== Annexin (ANXA3), Equus caballus ==

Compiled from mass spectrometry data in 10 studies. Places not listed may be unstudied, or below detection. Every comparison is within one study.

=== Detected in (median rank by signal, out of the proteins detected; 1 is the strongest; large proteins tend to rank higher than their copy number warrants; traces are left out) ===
- right ventricle; #280 of 4600 (1 study)
- endometrium; #200 of 2000 (1 study)
- dental pulp; #130 of 880 (1 study)
- left ventricle; #310 of 3600 (2 studies, 280 to 350)
- superficial digital flexor tendon; #360 of 4600 (1 study)
- left atrium; #320 of 3100 (3 studies, 240 to 370)
- common digital extensor tendon; #370 of 3800 (1 study)
- right atrium; #380 of 3900 (2 studies, 330 to 430)
- deep digital flexor tendon; #400 of 3900 (1 study)
- seminal plasma; #300 of 550 (1 study)
- myofibroblasts; #890 of 3200 (1 study)
- yolk sac fluid; #440 of 660 (1 study)
- articular cartilage; #960 of 3000 (1 study)